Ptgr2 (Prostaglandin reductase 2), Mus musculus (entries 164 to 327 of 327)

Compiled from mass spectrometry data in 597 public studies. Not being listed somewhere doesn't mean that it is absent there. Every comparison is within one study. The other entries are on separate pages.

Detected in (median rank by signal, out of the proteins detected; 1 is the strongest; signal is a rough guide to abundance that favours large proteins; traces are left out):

cortical GFP-negative cells  #1900 of 3900 (2 studies, 1700 to 2200)
LLC cells  #2300 of 5500 (1 study)
brain endothelial cells  #2100 of 4300 (5 studies, 1400 to 2700)
fibroblasts  #2800 of 7900 (1 study)
intestinal epithelial cells  #2700 of 7300 (1 study)
hepatoma cells  #3000 of 8600 (1 study)
pluripotent stem cells  #2700 of 7000 (1 study)
hematopoietic progenitor cells  #2600 of 6600 (1 study)
AML12 cells  #2500 of 5800 (2 studies, 2100 to 2900)
J774A.1 cells  #2500 of 5900 (1 study)
immortalized bone marrow-derived macrophages  #2000 of 3500 (3 studies, 1300 to 2300)
ileum  #2600 of 6100 (1 study)
lung neutrophils  #2100 of 4000 (2 studies, 1600 to 2600)
Ba/F3 cells  #2400 of 4900 (3 studies, 1600 to 3400)
CD4+ T cells  #2800 of 7100 (7 studies, 2000 to 3800)
spermatogonia  #2900 of 7300 (1 study)
late 2-cell embryo  #2500 of 5200 (2 studies, 2300 to 2700)
olfactory bulb  #2100 of 3600 (3 studies, 970 to 2400)
cytotoxic T cells  #2800 of 6700 (4 studies, 1800 to 3900)
oocytes and preimplantation embryos  #1800 of 2600 (1 study)
morula  #2300 of 4300 (2 studies, 2000 to 2500)
spleen T cells  #2000 of 3300 (1 study)
T cells  #2700 of 6100 (3 studies, 2500 to 2900)
cortical cultures (Mus musculus with Human alphaherpesvirus 1)  #2200 of 4100 (1 study)
activated splenocytes  #2500 of 5000 (1 study)
late 1-cell embryo  #2600 of 5200 (2 studies, 2300 to 2800)
liver endothelial cells  #2300 of 4100 (1 study)
Hoxb8-derived neutrophils  #2200 of 3900 (1 study)
GT1-7 cells  #2200 of 3700 (1 study)
lineage-negative bone marrow cells  #2300 of 4000 (1 study)
macrophages  #2600 of 5500 (2 studies, 2100 to 3200)
circle of Willis  #2300 of 4000 (1 study)
saliva  #1900 of 2700 (1 study)
colon epithelial cells  #3100 of 7300 (2 studies, 2200 to 3900)
spinal cord macrophages  #3300 of 8400 (1 study)
hippocampal CA pyramidal cell layer  #2200 of 3800 (1 study)
calvaria  #2500 of 4600 (1 study)
glomerular endothelial cells  #2300 of 4000 (1 study)
ML-1 cells  #3100 of 7000 (1 study)
Th17 cells  #2900 of 6000 (1 study)
pericytes  #2600 of 5000 (1 study)
ventral tegmental area  #2100 of 3200 (1 study)
mIMCD3 cells  #2800 of 5400 (1 study)
liver sinusoidal endothelial cells  #3000 of 6500 (1 study)
spermatocytes  #3200 of 7000 (1 study)
mesangial cells  #2200 of 3500 (1 study)
dentate gyrus granule cell layer  #2300 of 3700 (1 study)
pancreatic cancer cells  #3200 of 7100 (1 study)
blastocyst  #2600 of 4400 (3 studies, 2300 to 3500)
bone marrow pro/pre-B cells  #2500 of 4200 (1 study)
blood progenitor cells  #3500 of 8300 (1 study)
spinal cord stem cell cultures  #2700 of 4900 (1 study)
osteoclasts  #2300 of 3400 (1 study)
bone marrow monocytes  #2500 of 4100 (1 study)
dentate gyrus  #2700 of 4700 (1 study)
cortical neurons  #3300 of 6900 (3 studies, 1700 to 3700)
forebrain excitatory neurons  #2700 of 4700 (1 study)
Neuro-2a cells  #3400 of 7200 (2 studies, 2000 to 4800)
Hoxb8 progenitor cells  #2800 of 4800 (1 study)
N9 microglia  #3200 of 6300 (1 study)
activated CD4+ T cells  #2800 of 4800 (1 study)
RAW264.7 cells  #3000 of 5300 (3 studies, 1500 to 3000)
bone marrow neutrophils  #2700 of 4200 (1 study)
intestinal crypts  #2600 of 4100 (1 study)
C2C12 myotubes  #2600 of 3800 (3 studies, 2100 to 3000)
embryonic stem cells  #3300 of 6100 (9 studies, middle half 2800 to 3700)
gastric epithelial cells  #2800 of 4400 (1 study)
Th2 cells  #3600 of 7200 (2 studies, 3300 to 3900)
Hepa 1-6 cells  #3400 of 6100 (2 studies, 2500 to 4300)
embryo head  #3800 of 7400 (1 study)
bEnd.3 cells  #3200 of 5300 (2 studies, 3200 to 3300)
embryonic fibroblasts  #3700 of 6900 (8 studies, middle half 3400 to 4200)
hippocampal neurons  #3900 of 7300 (2 studies, 3100 to 4700)
small cell lung cancer cells  #3500 of 5700 (1 study)
lymph node T cells  #4000 of 7000 (1 study)
B16-F10 cells  #4100 of 7400 (1 study)
MutuDC cells  #3800 of 6400 (1 study)
NSC-34 cells  #3800 of 6300 (1 study)
primary neurons  #4600 of 9200 (1 study)
mammary xenograft tumor (Homo sapiens with Mus musculus)  #4700 of 8100 (1 study)
colon epithelium (Mus musculus with Citrobacter rodentium)  #4400 of 6300 (1 study)

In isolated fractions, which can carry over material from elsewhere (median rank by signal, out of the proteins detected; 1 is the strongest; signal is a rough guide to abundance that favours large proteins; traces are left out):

heart left ventricle, soluble fraction  #470 of 3800 (1 study)
Melan-A cells, extracellular vesicles  #230 of 830 (1 study)
dental epithelium, nucleus  #370 of 2000 (1 study)
gastrocnemius muscle, soluble fraction  #650 of 4300 (1 study)
gonadal white adipocytes, culture medium  #830 of 6900 (1 study)
brain microvessels, microvascular fragments  #1300 of 9100 (1 study)
skeletal muscle, soluble fraction  #810 of 3100 (1 study)
hippocampus, cytosol  #1300 of 7800 (1 study)
heart, membranes  #1100 of 4900 (1 study)
bone marrow, cytoplasm  #1400 of 7300 (1 study)
astrocytes, culture medium  #1000 of 3400 (1 study)
liver, cytoplasm  #1500 of 6600 (1 study)
cerebral cortex, cytosol  #1600 of 8200 (1 study)
cerebral cortex, synaptosomes  #2400 of 8100 (1 study)

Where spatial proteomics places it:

cytoplasm  liver

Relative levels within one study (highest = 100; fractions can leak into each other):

left ventricle 100, right ventricle 92, right atrium 53, left atrium 49
kidney 100, liver 72, brain 43
skeletal muscle 100, muscle-tendon junction 84, tendon 29
kidney 100, liver 79, brain 42
heart 100, gonadal adipose tissue 43, kidney 32, subcutaneous white adipose tissue 30, down to stomach 14
fractions of neural stem cells: cytosol 100, whole 48, nucleus 25

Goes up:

trametinib plus nintedanib (3 days) vs untreated [secreted proteins in concentrated culture supernatant of mouse 9091 pancreatic cancer cells]: 13-fold (n=3)
trametinib plus nintedanib (7 days) vs untreated [secreted proteins in concentrated culture supernatant of mouse 9091 pancreatic cancer cells]: 13-fold (n=3)
MYCi361 vs untreated, both activated [primary B cells from mouse lymph nodes]: 1.5-fold (n=3)
quizartinib (24 h) vs untreated [mouse Ba/F3 cells expressing FLT3-ITD with the insertion in the juxtamembrane domain]: 1.8-fold (n=4)
4 weeks vs 1 week of age [brain of C57BL/6J mice]: 2.5-fold (n=9)
12 weeks high-fat diet vs chow diet, in wild type [brown adipose tissue of mice]: 1.7-fold (n=4)
ZNG1 mutant vs wild type, both with Beng50 [cultured mouse cells with mutant ZNG1 vs cultured mouse cells with wild-type ZNG1]: 1.9-fold (n=4)
differentiated enterocyte-like state (Wnt inhibition with IWP-2) vs crypt-like state (Wnt stimulation with CHIR99021) [mini-gut organoids grown from mouse Lgr5+ intestinal stem cells in Matrigel]: 3.9-fold (n=3)
differentiated (Wnt inhibition, IWP-2) vs crypt-like (Wnt stimulation, CHIR99021) [mini-gut organoids grown in Matrigel from mouse Lgr5+ intestinal stem cells]: 3.5-fold (n=3)
4 weeks vs 1 week of age [kidney of C57BL/6J mice]: 2.1-fold (n=10)
postnatal day 1 vs embryonic day 15.5, wild type [whole lenses of postnatal day 1 C57BL/6J mice vs whole lenses of embryonic day 15.5 C57BL/6J mice]: 1.5-fold (n=3)
4 weeks vs 1 week of age [liver of C57BL/6J mice]: 1.6-fold (n=10)
valinomycin vs vehicle [mouse NIH-3T3 fibroblasts]: quantified only in Valinomycin (n=3)
cold (5 °C) vs thermoneutral (30 °C), 3 weeks [subcutaneous white adipose tissue of male C57BL/6J mice]: 1.9-fold (n=5)

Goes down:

LPS + IL-4 stimulation vs naive [primary B cells from mouse lymph nodes, activated in culture]: 2.6-fold (n=3)
activated vs naive [primary B cells from mouse lymph nodes]: 2.3-fold (n=3)
anti-IgM (40 h) vs naive [B cells purified from lymph nodes of adult C57BL/6 mice]: 2-fold (n=3)
CD3/CD28 activation for 24 h vs non-stimulated, empty vector [primary CD4+ T cells from mice transduced with an empty vector]: 1.5-fold (n=4)
CD3/CD28 activation for 48 h vs non-stimulated, empty vector [primary CD4+ T cells from mice transduced with an empty vector]: 1.8-fold (n=4)
CD3/CD28 stimulation for 48 h vs not stimulated, Foxk1 knockout [CD8+ T cells from wild-type mice]: 2.6-fold (n=4)
wild-type C. rodentium-attached cells (6 dpi) vs uninfected [EpCAM+ colonic epithelial cells sorted from distal colon of C57BL/6 mice]: 4.6-fold (n=3)
CRM12 C. rodentium-attached cells (6 dpi) vs uninfected [EpCAM+ colonic epithelial cells sorted from distal colon of C57BL/6 mice]: 4-fold (n=3)
C. rodentium-attached vs non-attached cells, CRM12 infection at 6 dpi [EpCAM+ colonic epithelial cells sorted from distal colon of C57BL/6 mice]: 1.8-fold (n=3)
CYLD-deficient vs wild-type, day 3 of reprogramming [mouse embryonic fibroblasts and early iPSC colonies during reprogramming with Yamanaka factors]: 3.9-fold (n=3)
CYLD-deficient vs wild-type, day 4 of reprogramming [mouse embryonic fibroblasts and early iPSC colonies during reprogramming with Yamanaka factors]: 1.7-fold (n=3)
epiblast-like cells (48 h differentiation) vs naive embryonic stem cells, both wild type [epiblast-like cells differentiated for 48 h from mouse J1 embryonic stem cells vs naive mouse J1 embryonic stem cells cultured in 2i/LIF]: 7.9-fold (n=3)
4 weeks high-fat diet then 4 weeks chow vs 8 weeks regular chow [epididymal visceral white adipose tissue of mice]: 2.6-fold (n=5)
Bud23 knockout (Mck-Cre) vs Cre-negative littermate control [hearts of 26-day-old Bud23 fl/fl mice]: 1.7-fold (n=3)
Rbm20-R636Q homozygous (DCM) vs wild type, both given PBS [hearts of mice]: 1.4-fold (n=4)
LPS (6 h) vs untreated [immortalized mouse macrophages (wild type)]: 2.5-fold (n=3)
LPS (24 h) vs untreated [immortalized mouse macrophages (wild type)]: 2.4-fold (n=3)
LPS (6 h) vs untreated, in MARCKS knockout cells [immortalized mouse macrophages with CRISPR MARCKS knockout]: 4-fold (n=3)
LPS (24 h) vs untreated, in MARCKS knockout cells [immortalized mouse macrophages with CRISPR MARCKS knockout]: 4.2-fold (n=3)
wild-type Citrobacter rodentium infection vs uninfected [intestinal epithelial cells isolated from the colon of mice]: 2.4-fold (n=2)
unilateral ureteral obstruction vs sham operation [kidney of adult mice]: 2.9-fold (n=5)
CCl4 vs olive oil control [liver of male C57BL/6 mice]: 1.3-fold (n=3)
hepatocyte Tsc1 knockout with RagA GTP vs wild type [livers of adult female mice after 24 h fasting]: 1.5-fold (n=4)
R3327-5'A cell injection (lung metastases) vs PBS injection [tumor interstitial fluid from lungs of adult mice]: 2.7-fold (n=5)
postnatal day 5 vs day 2 [oocytes isolated from mouse ovaries]: 1.6-fold (n=6)
24 h 2D culture of primary hepatocytes vs whole liver [primary hepatocytes isolated from liver of adult male C57BL/6NTac mice and 2D-cultured vs liver of adult male C57BL/6NTac mice]: 1.8-fold (n=8)
Pkp2 conditional knockout vs control [right ventricle of mice]: 1.4-fold (n=5)

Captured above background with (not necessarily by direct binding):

APEX2 labeling vs APEX2-negative control [streptavidin pull-downs from striatum of adult mice with APEX2 expressed in dopaminergic neurons]: quantified only in Str APEX2 (n=4)

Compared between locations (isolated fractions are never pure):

MoVes vs large EVs [extracellular vesicles from mouse 4T1 breast cancer cells]: 1.6-fold lower (n=3)
isolated brain endothelial cells vs full brain tissue [Mus musculus]: 2-fold lower (n=4)
GFP-positive interneurons vs GFP-negative cells, both sham [Mus musculus]: 1.7-fold lower (n=6)
kidney vs brain [Mus musculus]: 2.3-fold higher (n=2)
kidney vs brain [Mus musculus]: 2.4-fold higher (n=2)
kidney vs liver, ZT4 [Mus musculus nuclear extract]: 2.3-fold higher (n=3)
kidney vs liver, ZT7 [Mus musculus nuclear extract]: 4.2-fold higher (n=3)
left atrium vs left ventricle [heart tissue of mice]: 2-fold lower (n=3)
liver vs brain [Mus musculus]: 1.7-fold higher (n=2)
liver vs brain [Mus musculus]: 1.9-fold higher (n=2)
lung vs liver, ZT7 [Mus musculus nuclear extract]: 1.9-fold higher (n=3)
lung vs liver, ZT10 [Mus musculus nuclear extract]: 2.3-fold lower (n=3)
nucleus vs cytosol [mouse neural stem cells]: 4.1-fold lower (n=4)
sorted mast cells vs total peritoneal exudate cells [Mus musculus]: 1.8-fold higher (n=6)
pDC vs cDC1 [Mus musculus]: 1.9-fold higher (n=4)
podocytes vs endothelial cells [Mus musculus]: 1.5-fold higher (n=5)
right atrium vs right ventricle [heart tissue of mice]: 1.7-fold lower (n=3)
tendon vs central muscle [soleus muscle of mice, dissected into parts]: 3.4-fold lower (n=4)
tendon vs muscle-tendon junction [soleus muscle of mice, dissected into parts]: 3.1-fold lower (n=4)
thymus vs spleen [Mus musculus]: quantified only in spleen (n=3)